Title: Mus musculus Dnah11 Dynein, axonemal, heavy chain 11

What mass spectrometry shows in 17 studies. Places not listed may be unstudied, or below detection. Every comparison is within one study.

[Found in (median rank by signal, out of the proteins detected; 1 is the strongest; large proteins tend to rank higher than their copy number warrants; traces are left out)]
• posterior presomitic mesoderm	no. 120 of 7400 (1 study)
• anterior presomitic mesoderm	no. 120 of 7500 (1 study)
• somites	no. 140 of 7500 (1 study)
• tendon	no. 89 of 2300 (1 study)
• hippocampal slice culture	no. 660 of 1800 (1 study)
• skin fibroblasts	no. 1500 of 5400 (1 study)
• cortex	no. 2100 of 4200 (1 study)
• lung	no. 3300 of 7900 (3 studies, 1800 to 5200)
• stomach	no. 3500 of 7700 (1 study)
• alveolar type 2 cells	no. 2500 of 3700 (1 study)
• testis	no. 4200 of 7200 (1 study)
• NIH-3T3 cells	no. 4300 of 6800 (1 study)
• brain endothelial cells	no. 4600 of 7200 (1 study)
• kidney tubules	no. 4500 of 6600 (1 study)
• hippocampus	no. 4600 of 6800 (1 study)
• gonadal white adipocytes	no. 5100 of 7600 (1 study)

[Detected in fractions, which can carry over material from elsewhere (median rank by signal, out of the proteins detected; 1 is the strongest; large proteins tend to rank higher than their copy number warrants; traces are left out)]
• embryonic fibroblasts, chromatin gradient fraction 5	no. 140 of 570 (1 study)
• embryonic fibroblasts, chromatin gradient fraction 3	no. 220 of 990 (1 study)
• embryonic fibroblasts, chromatin gradient fraction 4	no. 440 of 1900 (1 study)

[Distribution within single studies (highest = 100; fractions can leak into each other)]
• liver 100, kidney 22, brain 5